**Bacteroides thetaiotaomicron BT_3337, Outer membrane protein oprM, multidrug resistance protein**

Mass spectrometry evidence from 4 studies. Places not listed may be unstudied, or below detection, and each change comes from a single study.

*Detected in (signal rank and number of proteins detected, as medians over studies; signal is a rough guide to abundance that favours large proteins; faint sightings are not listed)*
cultured cells  no. 650 of 1900 (3 studies, 540 to 1000)

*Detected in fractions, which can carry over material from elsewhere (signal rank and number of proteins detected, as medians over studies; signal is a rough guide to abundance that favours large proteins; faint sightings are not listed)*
cultured cells, membranes  no. 110 of 3200 (1 study)

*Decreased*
whole cells of Bacteroides thetaiotaomicron VPI-5482; rokA (glucokinase) deletion vs wild type: 1.5x (n=5)
whole cells of Bacteroides thetaiotaomicron VPI-5482; rokA deletion in ppGpp0 background vs ppGpp0 alone: 1.6x (n=6)